# Homo sapiens E3 ubiquitin-protein ligase UBR1 (UBR1) [Q8IWV7] (entries 1 to 242 of 485)

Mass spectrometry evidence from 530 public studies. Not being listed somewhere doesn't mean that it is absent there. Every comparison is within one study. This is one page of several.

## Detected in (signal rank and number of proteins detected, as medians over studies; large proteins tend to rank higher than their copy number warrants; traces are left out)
- Merkel cell carcinoma xenograft tumor (Homo sapiens with Mus musculus): #140 of 11000 (1 study)
- SK-BR-3 cells: #740 of 5600 (1 study)
- MDA-MB-231-LM2 cells: #890 of 5600 (1 study)
- carotid atherosclerotic plaque: #800 of 4400 (1 study)
- D283 Med cells: #1300 of 9600 (1 study)
- sperm: #1000 of 5000 (3 studies, 940 to 2600)
- LM2 cells: #1200 of 7400 (1 study)
- K029A cells: #1200 of 6600 (1 study)
- mesangial cells: #1200 of 6800 (1 study)
- OCI-Ly1 cells: #1400 of 7900 (1 study)
- glioblastoma stem cells: #920 of 3400 (1 study)
- MRC-5 cells (Homo sapiens with Simian adenovirus Y25 with Severe acute respiratory syndrome coronavirus 2): #1200 of 5900 (1 study)
- white matter: #1300 of 6900 (1 study)
- kidney tubular epithelial cells: #1600 of 9200 (1 study)
- MRC-5 cells: #1300 of 5900 (1 study)
- soleus muscle: #1300 of 5800 (1 study)
- stem cell-derived cerebral organoids: #1300 of 5600 (1 study)
- iPSC-derived cortical neurons: #1200 of 4600 (1 study)
- urothelial cells (Homo sapiens with BK polyomavirus): #1600 of 7500 (1 study)
- sweat: #550 of 900 (1 study)
- urothelial cells: #1600 of 7500 (1 study)
- germinal vesicle oocytes: #1500 of 6000 (1 study)
- 2-cell embryo: #1500 of 6100 (1 study)
- HFFF2 cells (Homo sapiens with Human betaherpesvirus 5): #1600 of 6800 (1 study)
- JJN-3 cells: #1800 of 8400 (1 study)
- synovial membrane: #1700 of 7000 (1 study)
- HFFF2 cells: #1700 of 6700 (1 study)
- iPSC-derived neural cells: #1800 of 8300 (1 study)
- Panc 10.05 cells: #1500 of 5500 (1 study)
- renal proximal tubular epithelial cells: #1800 of 7500 (1 study)
- naive T cells: #1600 of 5400 (1 study)
- renal proximal tubular epithelial cells (Homo sapiens with BK polyomavirus): #1900 of 7500 (1 study)
- TIG-3 cells: #1800 of 6700 (1 study)
- mammary xenograft tumor (Homo sapiens with Mus musculus): #2000 of 8100 (1 study)
- RC-K8 cells: #2000 of 7800 (1 study)
- HFFF-TERT fibroblasts (Homo sapiens with Human betaherpesvirus 5): #1900 of 7000 (2 studies, 1600 to 2100)
- NCI-H929 cells: #2000 of 8500 (1 study)
- bone marrow mesenchymal stem cells: #1900 of 7100 (1 study)
- 1BR3-hTERT cells: #2000 of 7400 (1 study)
- lung: #2300 of 9800 (2 studies, 1900 to 2800)
- LS1034 cells: #2100 of 7900 (1 study)
- DU145 cells: #1800 of 6000 (1 study)
- HFFF-TERT fibroblasts: #2000 of 6900 (2 studies, 1700 to 2200)
- platelets: #1400 of 3300 (4 studies, 1300 to 1900)
- THP-1 macrophages (Homo sapiens with Vaccinia virus): #2000 of 7200 (1 study)
- NB1 cells: #2200 of 8300 (2 studies, 930 to 3500)
- memory T cells: #1800 of 5500 (1 study)
- lentoid bodies: #2300 of 8700 (1 study)
- giant cell tumor of bone cells: #2000 of 7000 (1 study)
- placenta barrier model: #2000 of 7000 (1 study)
- blood platelets: #1500 of 3700 (2 studies, 1200 to 1800)
- HFFF-TERT fibroblasts (Homo sapiens with Vaccinia virus): #2100 of 6900 (2 studies, 1800 to 2300)
- SNU-C5 cells (Homo sapiens with Escherichia coli): #2400 of 9100 (1 study)
- fibroblasts (Homo sapiens with Murine respirovirus): #2100 of 7300 (1 study)
- A673 cells: #2000 of 5900 (2 studies, 1000 to 2900)
- osteoblasts: #2100 of 7100 (1 study)
- TEX cells: #2100 of 6800 (1 study)
- HT-29 cells: #2500 of 9100 (3 studies, 2500 to 3300)
- fibroblasts (Homo sapiens with human cytomegalovirus): #2200 of 6600 (1 study)
- DKFZ-BT40 cells: #2000 of 5600 (1 study)
- pancreatic tumor: #2500 of 8200 (2 studies, 1900 to 3000)
- 143B cells: #1800 of 4500 (1 study)
- SNU-C5 cells: #2400 of 8000 (1 study)
- HEL92.1.7 cells: #2100 of 5800 (1 study)
- naive pluripotent stem cells: #1800 of 4300 (1 study)
- Caco-2 cells: #2100 of 6000 (2 studies, 1700 to 2600)
- pleura: #2000 of 5500 (1 study)
- osteosarcoma cells: #2300 of 7100 (1 study)
- MEL202 R625G-DEG cells: #2500 of 7900 (1 study)
- lymphoma cell lines: #2700 of 9100 (1 study)
- skin fibroblasts: #2200 of 5700 (3 studies, 2100 to 2500)
- NALM-6 cells: #2600 of 8100 (1 study)
- SCC13 cells: #1900 of 4400 (1 study)
- hTERT RPE-1 cells: #2400 of 7100 (3 studies, 1600 to 3500)
- blood neutrophils: #1800 of 3900 (2 studies, 1100 to 2500)
- U251 cells: #2300 of 6600 (2 studies, 1700 to 3000)
- 1321N1 cells: #3000 of 11000 (1 study)
- JeKo-1 cells: #2200 of 5500 (1 study)
- heart left ventricle: #2400 of 6800 (2 studies, 2000 to 2800)
- SK-MEL-28 cells: #3100 of 11000 (1 study)
- BT40 cells: #2000 of 4600 (1 study)
- testis: #2200 of 5700 (1 study)
- blood: #1800 of 3400 (1 study)
- LPS141 cells: #2500 of 6600 (1 study)
- kidney cortex: #2400 of 6200 (1 study)
- ovarian clear cell carcinoma cells: #2400 of 6100 (1 study)
- HCCLM3 cells: #2400 of 5800 (1 study)
- interventricular septum: #2300 of 5400 (1 study)
- PSN1 cells: #3000 of 8900 (1 study)
- A-498 cells: #2700 of 7400 (1 study)
- HPAF-II cells: #2200 of 4900 (1 study)
- HPAC cells: #2500 of 6100 (1 study)
- PC-3 cells: #2600 of 6600 (8 studies, middle half 2500 to 2700)
- iPSC-derived retinal pigment epithelium: #2800 of 7600 (1 study)
- mammary epithelial and breast cancer cell lines: #2100 of 4300 (1 study)
- SCaBER cells: #2400 of 5400 (1 study)
- hippocampus: #2400 of 5300 (1 study)
- hepatic stellate cells: #2600 of 6400 (1 study)
- trophoblast stem cells: #2400 of 5200 (2 studies, 1500 to 3200)
- NCI-H1568 cells: #2800 of 7200 (1 study)
- iPSC-derived neuronal cells: #2900 of 7600 (1 study)
- dermal microvascular endothelial cells: #2700 of 6500 (1 study)
- cervical squamous cell carcinoma cells: #2700 of 6300 (1 study)
- iPSC-derived neurons: #2800 of 6900 (5 studies, 2600 to 4100)
- SaOS-2 cells: #2800 of 7000 (1 study)
- low-grade serous ovarian cancer cells: #2000 of 3400 (1 study)
- skeletal muscle fibers: #1700 of 2400 (1 study)
- BJ fibroblasts: #1700 of 2500 (1 study)
- GAMG cells: #2900 of 7000 (2 studies, 2700 to 3000)
- myotubes: #2400 of 4800 (1 study)
- coronary artery smooth muscle cells: #2200 of 4000 (1 study)
- GP2d cells: #2700 of 6200 (1 study)
- BJ-5ta cells: #2800 of 6400 (1 study)
- stem cell-derived cardiomyocyte aggregates: #2200 of 4000 (1 study)
- A549 cells (Homo sapiens with Simian adenovirus Y25 with Severe acute respiratory syndrome coronavirus 2): #2800 of 6400 (1 study)
- THP-1 macrophages: #2800 of 6300 (2 studies, 2100 to 3400)
- trophectoderm-like cells: #3200 of 8600 (1 study)
- HEL cells: #2600 of 5500 (1 study)
- MDA-MB-468 cells: #3200 of 8200 (2 studies, 1600 to 4800)
- enteroids: #2800 of 6300 (1 study)
- U2OS cells: #3100 of 7600 (7 studies, 2500 to 4500)
- A375 cells: #2700 of 6100 (11 studies, middle half 2200 to 3400)
- Jurkat cells: #2900 of 6800 (11 studies, middle half 2300 to 3500)
- prefrontal cortex: #3300 of 8500 (1 study)
- bone marrow mesenchymal stromal cells: #2700 of 5800 (1 study)
- H1792 cells: #1900 of 2900 (1 study)
- HT-1080 cells: #2900 of 6600 (4 studies, 2400 to 3400)
- RKO cells: #3000 of 7000 (5 studies, 2500 to 4000)
- CA1 region of hippocampus: #2600 of 5300 (1 study)
- intestinal organoid monolayers (Homo sapiens with microbial community): #2800 of 6300 (1 study)
- meibomian gland carcinoma cells: #2200 of 3800 (1 study)
- CD4+CCR6+ T cells: #2500 of 5000 (1 study)
- iPSC-derived astrocytes (Homo sapiens with JC polyomavirus): #3100 of 7600 (1 study)
- N/TERT keratinocytes: #2500 of 4700 (1 study)
- skeletal muscle myotubes: #2100 of 3300 (1 study)
- bladder cancer cell lines: #2500 of 4900 (1 study)
- SW1990 cells: #3000 of 7000 (1 study)
- Ewing sarcoma cells: #3100 of 7300 (1 study)
- synovial fibroblasts: #2800 of 6000 (1 study)
- LS180 cells: #3800 of 11000 (1 study)
- WM239A cells: #3100 of 7200 (1 study)
- MM6 cells: #2800 of 5900 (1 study)
- peripheral blood mononuclear cells: #2800 of 6100 (4 studies, 2100 to 3700)
- iPSC-derived myoblasts: #2800 of 5700 (1 study)
- Capan-2 cells: #2600 of 4900 (1 study)
- MIA PaCa-2 cells: #2900 of 6100 (3 studies, 2900 to 3400)
- UT-7 cells: #2800 of 5900 (1 study)
- liver sinusoidal endothelial cells: #3100 of 6800 (1 study)
- SET-2 cells: #2800 of 5900 (1 study)
- OV81.2 cells: #3200 of 7200 (1 study)
- occipital cortex: #2300 of 3800 (1 study)
- BT-20 cells: #3400 of 8100 (1 study)
- cultured cancer cells: #3400 of 8300 (1 study)
- limbal epithelial stem cells: #2400 of 4100 (1 study)
- pancreas: #3000 of 6200 (1 study)
- COR-L24 cells: #3500 of 8500 (1 study)
- AML cells: #2900 of 6000 (3 studies, 2800 to 4000)
- liver: #2800 of 5600 (4 studies, 2600 to 3700)
- fibroblasts: #3300 of 7300 (3 studies, 2100 to 4700)
- aortic smooth muscle cells: #2800 of 5300 (1 study)
- cerebral cortex: #3000 of 6200 (2 studies, 3000 to 3100)
- fibroblasts (Homo sapiens with Human betaherpesvirus 5): #3200 of 6900 (1 study)
- exocrine pancreas: #3200 of 6700 (1 study)
- SK-MEL-147 cells: #3400 of 8000 (1 study)
- HCT116 cells: #3100 of 6700 (17 studies, middle half 2700 to 3500)
- medulloblastoma tumor: #3500 of 8300 (1 study)
- thymus: #2100 of 3100 (1 study)
- cardiac organoids: #2800 of 5200 (2 studies, 2600 to 3000)
- H9 embryonic stem cells: #2600 of 4600 (1 study)
- TT cells: #3500 of 8100 (1 study)
- Caco-2 cells (Homo sapiens with Severe acute respiratory syndrome coronavirus 2): #2800 of 5200 (1 study)
- Mono-Mac-6 cells: #3000 of 6000 (1 study)
- HPNE cells: #2700 of 4900 (1 study)
- monocyte-derived macrophages: #2900 of 5700 (3 studies, 880 to 4000)
- T47D cells: #2900 of 5600 (3 studies, 910 to 3300)
- PANC-1 cells: #3300 of 7200 (4 studies, 1500 to 3800)
- U-87 MG cells: #3400 of 7400 (3 studies, 1700 to 5400)
- dental pulp stem cells: #2600 of 4400 (1 study)
- mesenchymal stem cells: #3200 of 6900 (2 studies, 3000 to 3500)
- medulloblastoma: #3400 of 7700 (2 studies)
- skin: #2500 of 4200 (2 studies, 1900 to 3200)
- HLE-B3 cells: #2700 of 4600 (1 study)
- SW620 cells: #3400 of 7300 (2 studies, 2800 to 3900)
- induced neurons: #3400 of 7600 (3 studies, 2300 to 3500)
- MAST109 cells: #3700 of 8700 (1 study)
- organotypic epidermis: #3200 of 6700 (1 study)
- HFFF-TERT fibroblasts (Homo sapiens with human cytomegalovirus): #3000 of 5800 (1 study)
- intestinal epithelial cell monolayers: #2900 of 5500 (1 study)
- melanoma: #3400 of 7400 (2 studies, 3000 to 3800)
- embryonic stem cells: #3600 of 8100 (4 studies, 2800 to 4900)
- cerebellum: #2500 of 3800 (2 studies, 2300 to 2700)
- HL-60 cells: #2900 of 5400 (3 studies, 2500 to 3200)
- PNT1A cells: #2900 of 5300 (1 study)
- UM-UC-3 cells: #2900 of 5200 (1 study)
- U937 cells: #3100 of 6100 (4 studies, 2500 to 3900)
- THP-1 cells: #3200 of 6100 (5 studies, 2500 to 3600)
- AsPC-1 cells: #3300 of 6700 (1 study)
- BT-474 cells: #3100 of 6100 (3 studies, 800 to 4000)
- cultured breast cell line: #3400 of 6900 (1 study)
- ARPE-19 cells: #3300 of 6600 (2 studies, 2700 to 3900)
- QH cells: #2400 of 3500 (1 study)
- H1299 cells: #3100 of 5900 (2 studies, 2400 to 3800)
- LNCaP cells: #3300 of 6400 (4 studies, 2800 to 3700)
- RS4;11 cells: #3100 of 5800 (1 study)
- T-ALL cells: #3500 of 7500 (1 study)
- foreskin fibroblasts: #3500 of 7200 (1 study)
- entorhinal cortex: #2900 of 4800 (1 study)
- MCF7 and T47D cells: #3600 of 7400 (1 study)
- blastocyst: #3100 of 5800 (1 study)
- MCF10A cells: #3500 of 7300 (4 studies, 1100 to 4400)
- OCI-AML3 cells: #3000 of 5200 (2 studies, 2800 to 3200)
- cortical organoids: #2900 of 4900 (3 studies, 2800 to 3000)
- MDA-MB-231 cells: #3300 of 6400 (13 studies, middle half 2900 to 4000)
- LM3 cells: #3000 of 5300 (1 study)
- colon organoids: #3100 of 5400 (2 studies, 1600 to 4500)
- IMR-90 cells: #3600 of 7500 (1 study)
- A549 cells (Homo sapiens with Influenza A virus): #3900 of 8800 (2 studies, 3900 to 4000)
- SU.86.86 cells: #3700 of 7900 (1 study)
- KG-1a cells: #3200 of 6000 (1 study)
- HFF-1 cells: #3600 of 7200 (2 studies, 2900 to 4200)
- transplanted colon organoids: #3400 of 6700 (1 study)
- glioblastoma cells: #3600 of 7200 (3 studies, 3100 to 3800)
- HMy2.C1R cells: #3700 of 7700 (1 study)
- DKFZ-BT66 cells: #3200 of 5700 (1 study)
- HEK293 cells: #3700 of 7500 (21 studies, middle half 3000 to 4700)
- parietal cortex: #2600 of 3700 (1 study)
- SD-1 cells: #3200 of 5700 (1 study)
- KG-1 cells: #3300 of 6000 (1 study)
- VCaP cells: #3400 of 6300 (2 studies, 3000 to 3700)
- HFF-1 cells (Homo sapiens with Human betaherpesvirus 5): #3000 of 5100 (1 study)
- OVCAR-8 cells: #3400 of 6300 (2 studies, 3100 to 3700)
- pancreatic islets: #3500 of 6900 (1 study)
- brain: #3000 of 4900 (2 studies, 2800 to 3200)
- induced pluripotent stem cells: #3800 of 7900 (9 studies, middle half 3000 to 4500)
- HAP1 cells: #3600 of 7100 (10 studies, middle half 3200 to 4100)
- MEG-01 cells: #3700 of 7300 (2 studies, 2800 to 4500)
- K562 cells: #3600 of 6900 (17 studies, middle half 2500 to 4200)
- Mast97 cells: #4000 of 8700 (1 study)
- OCI-AML2 cells: #3300 of 6100 (1 study)
- perirhinal cortex: #3000 of 4900 (1 study)
- iPSC-derived microglia: #3500 of 6700 (2 studies, 2600 to 4500)
- SK-N-BE(2) cells (Homo sapiens with Human alphaherpesvirus 3): #3200 of 5600 (1 study)